Proteome of wild-type cynomolgus macaque spinal cord [1-271 of 5167]

Spinal cord from adult wild-type cynomolgus macaques (Macaca fascicularis) was lysed in SDS buffer, trypsin-digested and measured by label-free LC-MS/MS with ion mobility separation. The animals were controls for a transgenic macaque model of tauopathy expressing P301L-mutant tau.

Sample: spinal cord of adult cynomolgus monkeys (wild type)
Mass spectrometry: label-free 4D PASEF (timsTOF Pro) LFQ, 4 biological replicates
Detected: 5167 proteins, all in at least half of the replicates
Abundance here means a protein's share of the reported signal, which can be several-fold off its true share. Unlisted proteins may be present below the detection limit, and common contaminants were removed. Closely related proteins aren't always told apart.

{"rank": 1, "id": "GFAP", "description": "Glial fibrillary acidic protein", "amount (ppm)": 110000}
{"rank": 2, "id": "A0A7N9CNN5", "description": "Myelin basic protein", "amount (ppm)": 54000}
{"rank": 3, "id": "EGM_17175", "description": "Neurofilament medium polypeptide", "amount (ppm)": 29000}
{"rank": 4, "id": "EGM_17176", "description": "Neurofilament light polypeptide", "amount (ppm)": 22000}
{"rank": 5, "id": "EGM_07923", "description": "2,3-cyclic-nucleotide 3-phosphodiesterase", "amount (ppm)": 21000}
{"rank": 6, "id": "TUBA1B", "description": "Tubulin alpha chain", "amount (ppm)": 17000}
{"rank": 7, "id": "PLP1", "description": "Myelin proteolipid protein", "amount (ppm)": 17000}
{"rank": 8, "id": "ACTB", "description": "Actin, cytoplasmic 1", "amount (ppm)": 13000}
{"rank": 9, "id": "GAPDH", "description": "Glyceraldehyde-3-phosphate dehydrogenase", "amount (ppm)": 13000}
{"rank": 10, "id": "ALB", "description": "Albumin", "amount (ppm)": 11000}
{"rank": 11, "id": "TUBB2A", "description": "Tubulin beta-2A chain", "amount (ppm)": 11000}
{"rank": 12, "id": "HBB", "description": "Hemoglobin subunit beta", "amount (ppm)": 10000}
{"rank": 13, "id": "SPTAN1", "description": "Spectrin alpha, non-erythrocytic 1", "amount (ppm)": 10000}
{"rank": 14, "id": "EGM_14315", "description": "Ubiquitin carboxyl-terminal hydrolase", "amount (ppm)": 9800}
{"rank": 15, "id": "DPYSL2", "description": "Dihydropyrimidinase like 2", "amount (ppm)": 9300}
{"rank": 16, "id": "G7PPD0", "description": "Heat shock protein family A (Hsp70) member 8", "amount (ppm)": 8800}
{"rank": 17, "id": "P21767", "description": "Hemoglobin subunit alpha-A/Q/R/T", "amount (ppm)": 8700}
{"rank": 18, "id": "NEFH", "description": "Neurofilament heavy chain", "amount (ppm)": 8600}
{"rank": 19, "id": "ENO1", "description": "Alpha-enolase", "amount (ppm)": 8400}
{"rank": 20, "id": "EGM_16105", "description": "Pyruvate kinase", "amount (ppm)": 7800}
{"rank": 21, "id": "SPTBN1", "description": "Spectrin beta chain", "amount (ppm)": 7800}
{"rank": 22, "id": "ATP1A4", "description": "Sodium/potassium-transporting ATPase subunit alpha", "amount (ppm)": 7100}
{"rank": 23, "id": "BAG5", "description": "creatine kinase", "amount (ppm)": 6800}
{"rank": 24, "id": "I7GH35", "description": "Tubulin beta chain", "amount (ppm)": 6400}
{"rank": 25, "id": "PMP2", "description": "Myelin P2 protein", "amount (ppm)": 5900}
{"rank": 26, "id": "EGM_11628", "description": "Fructose-bisphosphate aldolase", "amount (ppm)": 5600}
{"rank": 27, "id": "PRPH", "description": "Peripherin", "amount (ppm)": 5200}
{"rank": 28, "id": "MAP1B", "description": "Microtubule associated protein 1B", "amount (ppm)": 5100}
{"rank": 29, "id": "HSP90AA1", "description": "Heat shock protein HSP 90-alpha", "amount (ppm)": 4900}
{"rank": 30, "id": "A0A2K5VI44", "description": "glutamate dehydrogenase", "amount (ppm)": 4800}
{"rank": 31, "id": "PGK1", "description": "Phosphoglycerate kinase 1", "amount (ppm)": 4600}
{"rank": 32, "id": "ALDOC", "description": "Fructose-bisphosphate aldolase C", "amount (ppm)": 4600}
{"rank": 33, "id": "INA", "description": "Internexin neuronal intermediate filament protein alpha", "amount (ppm)": 4500}
{"rank": 34, "id": "EGM_16969", "description": "AAA+ ATPase domain-containing protein", "amount (ppm)": 4300}
{"rank": 35, "id": "EGM_08766", "description": "Peptidyl-prolyl cis-trans isomerase", "amount (ppm)": 4300}
{"rank": 36, "id": "TPI1", "description": "Triosephosphate isomerase", "amount (ppm)": 4200}
{"rank": 37, "id": "EGM_04848", "description": "Malate dehydrogenase", "amount (ppm)": 4000}
{"rank": 38, "id": "EGM_15564", "description": "Annexin", "amount (ppm)": 3900}
{"rank": 39, "id": "PGAM1", "description": "Phosphoglycerate mutase", "amount (ppm)": 3900}
{"rank": 40, "id": "PEBP1", "description": "Phosphatidylethanolamine-binding protein 1", "amount (ppm)": 3700}
{"rank": 41, "id": "ATP5F1B", "description": "ATP synthase subunit beta", "amount (ppm)": 3700}
{"rank": 42, "id": "LDHB", "description": "L-lactate dehydrogenase B chain", "amount (ppm)": 3700}
{"rank": 43, "id": "EGM_07783", "description": "Clathrin heavy chain", "amount (ppm)": 3700}
{"rank": 44, "id": "PRDX1", "description": "Peroxiredoxin 1", "amount (ppm)": 3600}
{"rank": 45, "id": "MOG", "description": "Myelin-oligodendrocyte glycoprotein", "amount (ppm)": 3600}
{"rank": 46, "id": "GNB1", "description": "G protein subunit beta 1", "amount (ppm)": 3400}
{"rank": 47, "id": "PDXP", "description": "Galectin", "amount (ppm)": 3400}
{"rank": 48, "id": "EGM_09782", "description": "Cation-transporting P-type ATPase N-terminal domain-containing protein", "amount (ppm)": 3100}
{"rank": 49, "id": "G7NZU5", "description": "Brain cDNA, clone: QccE-18356, similar to human transketolase (Wernicke-Korsakoff syndrome) (TKT)", "amount (ppm)": 3100}
{"rank": 50, "id": "CD9", "description": "Tetraspanin", "amount (ppm)": 2900}
{"rank": 51, "id": "G7PSZ1", "description": "Brain cDNA, clone: QtrA-11250, similar to human tyrosine 3-monooxygenase/tryptophan 5-monooxygenaseactivation protein, epsilon polypeptide (YWHAE)", "amount (ppm)": 2900}
{"rank": 52, "id": "GPI", "description": "Glucose-6-phosphate isomerase", "amount (ppm)": 2600}
{"rank": 53, "id": "VIM", "description": "Vimentin", "amount (ppm)": 2500}
{"rank": 54, "id": "ATP5F1A", "description": "ATP synthase subunit alpha", "amount (ppm)": 2500}
{"rank": 55, "id": "PYGB", "description": "Alpha-1,4 glucan phosphorylase", "amount (ppm)": 2400}
{"rank": 56, "id": "CRYAB", "description": "Alpha-crystallin B chain", "amount (ppm)": 2400}
{"rank": 57, "id": "ACO2", "description": "Aconitate hydratase, mitochondrial", "amount (ppm)": 2400}
{"rank": 58, "id": "EGM_15918", "description": "Microtubule-associated protein 1A", "amount (ppm)": 2400}
{"rank": 59, "id": "GSN", "description": "Gelsolin", "amount (ppm)": 2400}
{"rank": 60, "id": "ATP1A1", "description": "Sodium/potassium-transporting ATPase subunit alpha", "amount (ppm)": 2300}
{"rank": 61, "id": "EGM_17526", "description": "14-3-3 domain-containing protein", "amount (ppm)": 2300}
{"rank": 62, "id": "ENO2", "description": "phosphopyruvate hydratase", "amount (ppm)": 2300}
{"rank": 63, "id": "QtsA-19327", "description": "Histone H4", "amount (ppm)": 2200}
{"rank": 64, "id": "EGM_08706", "description": "4.1B", "amount (ppm)": 2200}
{"rank": 65, "id": "EGM_11087", "description": "Serotransferrin", "amount (ppm)": 2200}
{"rank": 66, "id": "CFL1", "description": "Cofilin-1", "amount (ppm)": 2100}
{"rank": 67, "id": "PRDX6", "description": "Peroxiredoxin-6", "amount (ppm)": 2100}
{"rank": 68, "id": "YWHAG", "description": "Tyrosine 3-monooxygenase/tryptophan 5-monooxygenase activation protein gamma", "amount (ppm)": 2100}
{"rank": 69, "id": "ANXA2", "description": "Annexin", "amount (ppm)": 2100}
{"rank": 70, "id": "SOD1", "description": "Superoxide dismutase [Cu-Zn]", "amount (ppm)": 2100}
{"rank": 71, "id": "EGM_18848", "description": "Membrane-organizing extension spike protein", "amount (ppm)": 2000}
{"rank": 72, "id": "MDH2", "description": "Malate dehydrogenase, mitochondrial", "amount (ppm)": 2000}
{"rank": 73, "id": "CALM2", "description": "Calmodulin 2", "amount (ppm)": 2000}
{"rank": 74, "id": "LDHA", "description": "L-lactate dehydrogenase A chain", "amount (ppm)": 2000}
{"rank": 75, "id": "EGM_08024", "description": "Vesicle-fusing ATPase", "amount (ppm)": 2000}
{"rank": 76, "id": "PYGM", "description": "Glycogen phosphorylase, muscle form", "amount (ppm)": 2000}
{"rank": 77, "id": "TUBB3", "description": "Tubulin beta-3 chain", "amount (ppm)": 2000}
{"rank": 78, "id": "RTN4", "description": "Reticulon", "amount (ppm)": 1800}
{"rank": 79, "id": "ANXA5", "description": "Annexin A5", "amount (ppm)": 1800}
{"rank": 80, "id": "EGM_1174", "description": "Guanine nucleotide-binding protein G(O) subunit alpha", "amount (ppm)": 1800}
{"rank": 81, "id": "SEPTIN7", "description": "Septin", "amount (ppm)": 1800}
{"rank": 82, "id": "VCAN", "description": "Versican", "amount (ppm)": 1700}
{"rank": 83, "id": "PFKM", "description": "ATP-dependent 6-phosphofructokinase, muscle type", "amount (ppm)": 1700}
{"rank": 84, "id": "VDAC2", "description": "Macaca fascicularis brain cDNA clone: QorA-10692, similar to human voltage-dependent anion channel 2 (VDAC2), mRNA, RefSeq: NM_003375.2", "amount (ppm)": 1700}
{"rank": 85, "id": "GDI1", "description": "Rab GDP dissociation inhibitor alpha", "amount (ppm)": 1700}
{"rank": 86, "id": "EGM_04180", "description": "60 kDa heat shock protein, mitochondrial", "amount (ppm)": 1700}
{"rank": 87, "id": "GDI2", "description": "Rab GDP dissociation inhibitor", "amount (ppm)": 1600}
{"rank": 88, "id": "GOT1", "description": "Aspartate aminotransferase, cytoplasmic", "amount (ppm)": 1600}
{"rank": 89, "id": "CSRP1", "description": "Cysteine and glycine rich protein 1", "amount (ppm)": 1600}
{"rank": 90, "id": "NCAM1", "description": "Neural cell adhesion molecule 1", "amount (ppm)": 1600}
{"rank": 91, "id": "ATP1B1", "description": "Sodium/potassium-transporting ATPase subunit beta-1", "amount (ppm)": 1600}
{"rank": 92, "id": "EGM_15370", "description": "Septin", "amount (ppm)": 1600}
{"rank": 93, "id": "A0A2K5TP51", "description": "Ig-like domain-containing protein", "amount (ppm)": 1600}
{"rank": 94, "id": "HSP90AB1", "description": "Heat shock protein HSP 90-beta", "amount (ppm)": 1600}
{"rank": 95, "id": "ANXA1", "description": "Annexin", "amount (ppm)": 1600}
{"rank": 96, "id": "EGM_08965", "description": "Myelin basic protein", "amount (ppm)": 1500}
{"rank": 97, "id": "EGM_20768", "description": "Brain enriched myelin associated protein 1", "amount (ppm)": 1500}
{"rank": 98, "id": "PADI2", "description": "Protein-arginine deiminase", "amount (ppm)": 1500}
{"rank": 99, "id": "A0A2K5WHI9", "description": "Tropomyosin alpha-3 chain", "amount (ppm)": 1500}
{"rank": 100, "id": "SIRT2", "description": "NAD-dependent protein deacetylase sirtuin-2", "amount (ppm)": 1500}
{"rank": 101, "id": "SNCG", "description": "Gamma-synuclein", "amount (ppm)": 1400}
{"rank": 102, "id": "FSCN1", "description": "Fascin", "amount (ppm)": 1400}
{"rank": 103, "id": "CNTN1", "description": "Contactin-1", "amount (ppm)": 1400}
{"rank": 104, "id": "EGM_20134", "description": "Heat shock 70 kDa protein 1/2", "amount (ppm)": 1400}
{"rank": 105, "id": "STXBP1", "description": "Syntaxin binding protein 1", "amount (ppm)": 1400}
{"rank": 106, "id": "HAPLN2", "description": "Hyaluronan and proteoglycan link protein 2", "amount (ppm)": 1400}
{"rank": 107, "id": "GSTP1", "description": "Glutathione S-transferase", "amount (ppm)": 1400}
{"rank": 108, "id": "DPYSL5", "description": "Dihydropyrimidinase like 5", "amount (ppm)": 1300}
{"rank": 109, "id": "DPYSL3", "description": "Dihydropyrimidinase like 3", "amount (ppm)": 1300}
{"rank": 110, "id": "VCP", "description": "Transitional endoplasmic reticulum ATPase", "amount (ppm)": 1300}
{"rank": 111, "id": "EGM_07462", "description": "Polyubiquitin-C", "amount (ppm)": 1300}
{"rank": 112, "id": "TPPP3", "description": "Tubulin polymerization promoting protein family member 3", "amount (ppm)": 1300}
{"rank": 113, "id": "GNAI2", "description": "Guanine nucleotide-binding protein G(i) subunit alpha-2", "amount (ppm)": 1300}
{"rank": 114, "id": "G7Q0P1", "description": "Brain cDNA, clone: QtrA-12443, similar to human ubiquinol-cytochrome c reductase core protein II(UQCRC2)", "amount (ppm)": 1300}
{"rank": 115, "id": "TUBB4A", "description": "Tubulin beta-4A chain", "amount (ppm)": 1300}
{"rank": 116, "id": "I7G2H7", "description": "Macaca fascicularis brain cDNA clone: QmoA-10850, similar to human voltage-dependent anion channel 1 (VDAC1), mRNA, RefSeq: NM_003374.1", "amount (ppm)": 1200}
{"rank": 117, "id": "HSPA12A", "description": "Heat shock protein family A (Hsp70) member 12A", "amount (ppm)": 1200}
{"rank": 118, "id": "A0A2K5VIX6", "description": "6-phosphofructokinase", "amount (ppm)": 1200}
{"rank": 119, "id": "CLDN11", "description": "Claudin-11", "amount (ppm)": 1200}
{"rank": 120, "id": "ANK2", "description": "Ankyrin 2", "amount (ppm)": 1200}
{"rank": 121, "id": "EPB41L2", "description": "Erythrocyte membrane protein band 4.1 like 2", "amount (ppm)": 1200}
{"rank": 122, "id": "I7GIP6", "description": "Heat shock protein beta-1", "amount (ppm)": 1200}
{"rank": 123, "id": "EGM_06636", "description": "dynamin GTPase", "amount (ppm)": 1200}
{"rank": 124, "id": "CBR1", "description": "Carbonyl reductase [NADPH] 1", "amount (ppm)": 1100}
{"rank": 125, "id": "UQCRC1", "description": "Macaca fascicularis brain cDNA clone: QmoA-10829, similar to human ubiquinol-cytochrome c reductase core protein I(UQCRC1), mRNA, RefSeq: NM_003365.2", "amount (ppm)": 1100}
{"rank": 126, "id": "EGM_08298", "description": "Fatty acid synthase", "amount (ppm)": 1100}
{"rank": 127, "id": "EGM_10351", "description": "H(+)-transporting two-sector ATPase", "amount (ppm)": 1100}
{"rank": 128, "id": "NME2", "description": "Nucleoside diphosphate kinase", "amount (ppm)": 1100}
{"rank": 129, "id": "I7GMI4", "description": "Phosphoserine aminotransferase", "amount (ppm)": 1100}
{"rank": 130, "id": "SLC25A6", "description": "ADP/ATP translocase", "amount (ppm)": 1100}
{"rank": 131, "id": "STIP1", "description": "Stress-induced-phosphoprotein 1", "amount (ppm)": 1100}
{"rank": 132, "id": "FLNA", "description": "Filamin A", "amount (ppm)": 1000}
{"rank": 133, "id": "WDR1", "description": "WD repeat domain 1", "amount (ppm)": 1000}
{"rank": 134, "id": "MAOB", "description": "Amine oxidase", "amount (ppm)": 990}
{"rank": 135, "id": "HSPA5", "description": "78 kDa glucose-regulated protein", "amount (ppm)": 960}
{"rank": 136, "id": "GOT2", "description": "Aspartate aminotransferase, mitochondrial", "amount (ppm)": 960}
{"rank": 137, "id": "PGM1", "description": "Phosphoglucomutase-1", "amount (ppm)": 940}
{"rank": 138, "id": "ALDH1A1", "description": "Aldehyde dehydrogenase 1A1", "amount (ppm)": 940}
{"rank": 139, "id": "GJA1", "description": "Gap junction alpha-1 protein", "amount (ppm)": 940}
{"rank": 140, "id": "UBA1", "description": "E1 ubiquitin-activating enzyme", "amount (ppm)": 920}
{"rank": 141, "id": "GPD1", "description": "Glycerol-3-phosphate dehydrogenase", "amount (ppm)": 920}
{"rank": 142, "id": "ARHGDIA", "description": "Rho GDP-dissociation inhibitor 1", "amount (ppm)": 920}
{"rank": 143, "id": "PARK7", "description": "protein deglycase", "amount (ppm)": 910}
{"rank": 144, "id": "QDPR", "description": "Macaca fascicularis brain cDNA clone: QbsB-10529, similar to human quinoid dihydropteridine reductase (QDPR), mRNA, RefSeq: NM_000320.1", "amount (ppm)": 910}
{"rank": 145, "id": "EGM_03468", "description": "Cullin-associated and neddylation-dissociated protein 1", "amount (ppm)": 910}
{"rank": 146, "id": "HSPA9", "description": "Stress-70 protein, mitochondrial", "amount (ppm)": 900}
{"rank": 147, "id": "HK1", "description": "hexokinase", "amount (ppm)": 870}
{"rank": 148, "id": "EGM_02501", "description": "Ig-like domain-containing protein", "amount (ppm)": 860}
{"rank": 149, "id": "SCRN1", "description": "Secernin 1", "amount (ppm)": 860}
{"rank": 150, "id": "STX1B", "description": "Syntaxin 1B", "amount (ppm)": 850}
{"rank": 151, "id": "LAP3", "description": "Cytosol aminopeptidase", "amount (ppm)": 850}
{"rank": 152, "id": "VSNL1", "description": "Visinin-like protein 1", "amount (ppm)": 850}
{"rank": 153, "id": "EGM_09053", "description": "Guanine nucleotide-binding protein subunit gamma", "amount (ppm)": 850}
{"rank": 154, "id": "EGM_07410", "description": "Myosin heavy chain 10", "amount (ppm)": 820}
{"rank": 155, "id": "ACLY", "description": "ATP-citrate synthase", "amount (ppm)": 820}
{"rank": 156, "id": "A0A2K5W7F0", "description": "Macaca fascicularis brain cDNA clone: QorA-10120, similar to human vesicle amine transport protein 1 homolog (Tcalifornica) (VAT1), mRNA, RefSeq: NM_006373.2", "amount (ppm)": 820}
{"rank": 157, "id": "EGM_04499", "description": "Septin", "amount (ppm)": 810}
{"rank": 158, "id": "PCMT1", "description": "Protein-L-isoaspartate(D-aspartate) O-methyltransferase", "amount (ppm)": 810}
{"rank": 159, "id": "CAP1", "description": "Adenylyl cyclase-associated protein 1", "amount (ppm)": 810}
{"rank": 160, "id": "G7PN52", "description": "ACB domain-containing protein", "amount (ppm)": 800}
{"rank": 161, "id": "FLNC", "description": "Filamin C", "amount (ppm)": 790}
{"rank": 162, "id": "EGM_07648", "description": "Aminopeptidase", "amount (ppm)": 790}
{"rank": 163, "id": "ATP6V1B2", "description": "Vacuolar proton pump subunit B", "amount (ppm)": 780}
{"rank": 164, "id": "GLUL", "description": "Glutamine synthetase", "amount (ppm)": 780}
{"rank": 165, "id": "SNAP25", "description": "Multifunctional fusion protein", "amount (ppm)": 770}
{"rank": 166, "id": "NFASC", "description": "Neurofascin", "amount (ppm)": 770}
{"rank": 167, "id": "EGM_01717", "description": "Tenascin-R", "amount (ppm)": 770}
{"rank": 168, "id": "EGM_09161", "description": "Complement C3", "amount (ppm)": 770}
{"rank": 169, "id": "MAP2", "description": "Microtubule-associated protein", "amount (ppm)": 760}
{"rank": 170, "id": "PRDX5", "description": "Peroxiredoxin-5", "amount (ppm)": 760}
{"rank": 171, "id": "EGM_15378", "description": "Heat shock 70 kDa protein 4", "amount (ppm)": 760}
{"rank": 172, "id": "PPP2R1A", "description": "Protein phosphatase 2 scaffold subunit Aalpha", "amount (ppm)": 740}
{"rank": 173, "id": "AKR1B1", "description": "Aldo-keto reductase family 1 member B", "amount (ppm)": 730}
{"rank": 174, "id": "PRDX2", "description": "Peroxiredoxin-2", "amount (ppm)": 720}
{"rank": 175, "id": "I7G9T4", "description": "Macaca fascicularis brain cDNA clone: QtrA-18020, similar to human similar to FLJ27099 protein (LOC388078), mRNA, RefSeq: XM_370835.1", "amount (ppm)": 720}
{"rank": 176, "id": "A0A7N9DCE6", "description": "14-3-3 protein theta", "amount (ppm)": 720}
{"rank": 177, "id": "SLC1A2", "description": "Amino acid transporter", "amount (ppm)": 720}
{"rank": 178, "id": "ABAT", "description": "4-aminobutyrate aminotransferase, mitochondrial", "amount (ppm)": 720}
{"rank": 179, "id": "ADD1", "description": "Adducin 1", "amount (ppm)": 720}
{"rank": 180, "id": "Q4R5Q2", "description": "ATP synthase subunit b", "amount (ppm)": 700}
{"rank": 181, "id": "ENPP6", "description": "Ectonucleotide pyrophosphatase/phosphodiesterase 6", "amount (ppm)": 700}
{"rank": 182, "id": "ACOT7", "description": "Acyl-CoA thioesterase 7", "amount (ppm)": 700}
{"rank": 183, "id": "CACNG3", "description": "Voltage-dependent calcium channel gamma-3 subunit", "amount (ppm)": 700}
{"rank": 184, "id": "MAG", "description": "Myelin associated glycoprotein", "amount (ppm)": 690}
{"rank": 185, "id": "I7G5A5", "description": "Macaca fascicularis brain cDNA clone: QflA-17132, similar to human guanine nucleotide binding protein (G protein), betapolypeptide 2 (GNB2), mRNA, RefSeq: NM_005273.2", "amount (ppm)": 690}
{"rank": 186, "id": "MAPK1", "description": "Mitogen-activated protein kinase", "amount (ppm)": 690}
{"rank": 187, "id": "H1-2", "description": "H1.2 linker histone, cluster member", "amount (ppm)": 680}
{"rank": 188, "id": "IDH2", "description": "Isocitrate dehydrogenase [NADP], mitochondrial", "amount (ppm)": 670}
{"rank": 189, "id": "IMMT", "description": "MICOS complex subunit MIC60", "amount (ppm)": 670}
{"rank": 190, "id": "MAPT", "description": "Microtubule-associated protein", "amount (ppm)": 660}
{"rank": 191, "id": "A0A2K5VC32", "description": "NADP-dependent oxidoreductase domain-containing protein", "amount (ppm)": 660}
{"rank": 192, "id": "EGM_17448", "description": "Carbonic anhydrase", "amount (ppm)": 660}
{"rank": 193, "id": "EGM_12028", "description": "Cytochrome c oxidase subunit 4", "amount (ppm)": 660}
{"rank": 194, "id": "ATP2B2", "description": "Calcium-transporting ATPase", "amount (ppm)": 660}
{"rank": 195, "id": "DDAH1", "description": "dimethylargininase", "amount (ppm)": 650}
{"rank": 196, "id": "EGM_11266", "description": "Hemoglobin alpha chain", "amount (ppm)": 650}
{"rank": 197, "id": "FABP7", "description": "Fatty acid binding protein 7", "amount (ppm)": 650}
{"rank": 198, "id": "EGM_16687", "description": "Reticulon", "amount (ppm)": 650}
{"rank": 199, "id": "A0A2K5UDS4", "description": "Ferritin", "amount (ppm)": 640}
{"rank": 200, "id": "HSPH1", "description": "Heat shock protein 105 kDa", "amount (ppm)": 640}
{"rank": 201, "id": "EGM_16728", "description": "Heat shock-related 70 kDa protein 2", "amount (ppm)": 640}
{"rank": 202, "id": "MAPRE2", "description": "Microtubule associated protein RP/EB family member 2", "amount (ppm)": 630}
{"rank": 203, "id": "MYH9", "description": "Myosin heavy chain 9", "amount (ppm)": 630}
{"rank": 204, "id": "EGM_13718", "description": "Dystonin", "amount (ppm)": 630}
{"rank": 205, "id": "A0A7N9CXH8", "description": "Brain acid soluble protein 1", "amount (ppm)": 620}
{"rank": 206, "id": "BIN1", "description": "Bridging integrator 1", "amount (ppm)": 620}
{"rank": 207, "id": "Q4R5P8", "description": "calcium/calmodulin-dependent protein kinase", "amount (ppm)": 610}
{"rank": 208, "id": "EGM_02503", "description": "Ig-like domain-containing protein", "amount (ppm)": 600}
{"rank": 209, "id": "Q4R4H6", "description": "Brain cDNA, clone: QflA-11253, similar to human actin, gamma 1 (ACTG1)", "amount (ppm)": 600}
{"rank": 210, "id": "EGM_15921", "description": "Protein disulfide-isomerase", "amount (ppm)": 600}
{"rank": 211, "id": "A0A2K5ULD9", "description": "creatine kinase", "amount (ppm)": 590}
{"rank": 212, "id": "GSTM2", "description": "Glutathione S-transferase Mu 2", "amount (ppm)": 590}
{"rank": 213, "id": "CADM3", "description": "Cell adhesion molecule 3", "amount (ppm)": 590}
{"rank": 214, "id": "TLN1", "description": "Talin 1", "amount (ppm)": 590}
{"rank": 215, "id": "ACAD10", "description": "Acyl-CoA dehydrogenase family member 10", "amount (ppm)": 590}
{"rank": 216, "id": "EGM_13340", "description": "Histone H2B", "amount (ppm)": 580}
{"rank": 217, "id": "AHCYL1", "description": "Adenosylhomocysteinase like 1", "amount (ppm)": 580}
{"rank": 218, "id": "CD59", "description": "CD59 glycoprotein", "amount (ppm)": 580}
{"rank": 219, "id": "EGM_08794", "description": "Protein S100", "amount (ppm)": 580}
{"rank": 220, "id": "A0A2K5VFN5", "description": "Cytosolic fatty-acid binding proteins domain-containing protein", "amount (ppm)": 570}
{"rank": 221, "id": "EGM_04935", "description": "Dynactin subunit 1", "amount (ppm)": 570}
{"rank": 222, "id": "EGM_04275", "description": "LanC-like protein 1", "amount (ppm)": 570}
{"rank": 223, "id": "PFN2", "description": "Profilin-2", "amount (ppm)": 570}
{"rank": 224, "id": "EGM_20036", "description": "Transforming protein RhoA", "amount (ppm)": 570}
{"rank": 225, "id": "AKAP12", "description": "A-kinase anchoring protein 12", "amount (ppm)": 570}
{"rank": 226, "id": "G7PHL4", "description": "Kinesin motor domain-containing protein", "amount (ppm)": 560}
{"rank": 227, "id": "SKP1", "description": "S-phase kinase-associated protein 1", "amount (ppm)": 560}
{"rank": 228, "id": "FHL1", "description": "Four and a half LIM domains 1", "amount (ppm)": 560}
{"rank": 229, "id": "Ndrg1", "description": "Protein NDRG1", "amount (ppm)": 560}
{"rank": 230, "id": "EGM_16476", "description": "Copine-6", "amount (ppm)": 550}
{"rank": 231, "id": "CALR", "description": "Calreticulin", "amount (ppm)": 550}
{"rank": 232, "id": "HSP90B1", "description": "Endoplasmin", "amount (ppm)": 550}
{"rank": 233, "id": "CANX", "description": "Calnexin", "amount (ppm)": 550}
{"rank": 234, "id": "YWHAB", "description": "14-3-3 protein beta/alpha", "amount (ppm)": 550}
{"rank": 235, "id": "ATP5F1C", "description": "ATP synthase F(1) complex subunit gamma, mitochondrial", "amount (ppm)": 540}
{"rank": 236, "id": "A0A2K5UKE4", "description": "Ig-like domain-containing protein", "amount (ppm)": 540}
{"rank": 237, "id": "ATP1B2", "description": "Sodium/potassium-transporting ATPase subunit beta", "amount (ppm)": 540}
{"rank": 238, "id": "FGB", "description": "Fibrinogen beta chain", "amount (ppm)": 540}
{"rank": 239, "id": "GLO1", "description": "Lactoylglutathione lyase", "amount (ppm)": 540}
{"rank": 240, "id": "AHCY", "description": "Adenosylhomocysteinase", "amount (ppm)": 540}
{"rank": 241, "id": "PFN1", "description": "Profilin", "amount (ppm)": 540}
{"rank": 242, "id": "SLC25A11", "description": "Solute carrier family 25 member 11", "amount (ppm)": 530}
{"rank": 243, "id": "ACTN4", "description": "Actinin alpha 4", "amount (ppm)": 530}
{"rank": 244, "id": "SARS1", "description": "Serine--tRNA ligase, cytoplasmic", "amount (ppm)": 530}
{"rank": 245, "id": "CCT3", "description": "T-complex protein 1 subunit gamma", "amount (ppm)": 530}
{"rank": 246, "id": "RALA", "description": "RAS like proto-oncogene A", "amount (ppm)": 530}
{"rank": 247, "id": "BCAN", "description": "Brevican", "amount (ppm)": 530}
{"rank": 248, "id": "PLS3", "description": "Plastin 3", "amount (ppm)": 530}
{"rank": 249, "id": "SELENBP1", "description": "Methanethiol oxidase", "amount (ppm)": 530}
{"rank": 250, "id": "CA2", "description": "Carbonic anhydrase", "amount (ppm)": 520}
{"rank": 251, "id": "CD38", "description": "ADP-ribosyl cyclase/cyclic ADP-ribose hydrolase 1", "amount (ppm)": 520}
{"rank": 252, "id": "EGM_09816", "description": "Ig-like domain-containing protein", "amount (ppm)": 510}
{"rank": 253, "id": "CCT8", "description": "T-complex protein 1 subunit theta", "amount (ppm)": 510}
{"rank": 254, "id": "EEF2", "description": "Eukaryotic translation elongation factor 2", "amount (ppm)": 510}
{"rank": 255, "id": "CAPN2", "description": "Calpain-2 catalytic subunit", "amount (ppm)": 510}
{"rank": 256, "id": "A0A2K5UFZ0", "description": "Macaca fascicularis brain cDNA clone: QtrA-15971, similar to human N-ethylmaleimide-sensitive factor attachment protein,beta (NAPB), mRNA, RefSeq: NM_022080.1", "amount (ppm)": 500}
{"rank": 257, "id": "CSTB", "description": "Cystatin B", "amount (ppm)": 500}
{"rank": 258, "id": "EGM_13440", "description": "V-type proton ATPase subunit G", "amount (ppm)": 500}
{"rank": 259, "id": "AK1", "description": "Adenylate kinase isoenzyme 1", "amount (ppm)": 500}
{"rank": 260, "id": "EGM_20978", "description": "Transaldolase", "amount (ppm)": 500}
{"rank": 261, "id": "CNDP2", "description": "Carnosine dipeptidase 2", "amount (ppm)": 490}
{"rank": 262, "id": "H2AJ", "description": "Histone H2A.J", "amount (ppm)": 490}
{"rank": 263, "id": "G7NZC8", "description": "Elongation factor 1-alpha", "amount (ppm)": 490}
{"rank": 264, "id": "IDH3A", "description": "Isocitrate dehydrogenase [NAD] subunit alpha, mitochondrial", "amount (ppm)": 490}
{"rank": 265, "id": "KIF5C", "description": "Kinesin-like protein", "amount (ppm)": 490}
{"rank": 266, "id": "AARS1", "description": "Alanine--tRNA ligase", "amount (ppm)": 490}
{"rank": 267, "id": "DLD", "description": "Dihydrolipoyl dehydrogenase", "amount (ppm)": 490}
{"rank": 268, "id": "VDAC3", "description": "Voltage dependent anion channel 3", "amount (ppm)": 490}
{"rank": 269, "id": "EIF4A2", "description": "Eukaryotic initiation factor 4A-II", "amount (ppm)": 480}
{"rank": 270, "id": "PDCD6IP", "description": "Programmed cell death 6 interacting protein", "amount (ppm)": 480}
{"rank": 271, "id": "EGM_02953", "description": "Alpha-2-macroglobulin", "amount (ppm)": 480}

Glial fibrillary acidic protein leads the list, followed by myelin proteins (myelin basic protein, CNPase, proteolipid protein, MOG) and neurofilament subunits, reflecting the white-matter-rich, astrocyte-dense character of spinal cord. Albumin and hemoglobin chains come from blood retained in the tissue. Peripherin and myelin P2 protein point to peripheral-type axons and myelin, which may partly come from attached nerve roots.